## Equus caballus Equus caballus RNA binding motif protein 12 (RBM12), mRNA. (RBM12)

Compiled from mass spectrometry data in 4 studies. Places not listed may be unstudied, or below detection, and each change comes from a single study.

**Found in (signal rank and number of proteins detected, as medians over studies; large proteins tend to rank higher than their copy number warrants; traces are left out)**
dental pulp  #290 of 880 (1 study)
myofibroblasts  #2200 of 3200 (1 study)
superficial digital flexor tendon  #2900 of 4600 (1 study)
left atrium  #3100 of 4500 (1 study)
right ventricle  #3200 of 4600 (1 study)
right atrium  #3200 of 4800 (1 study)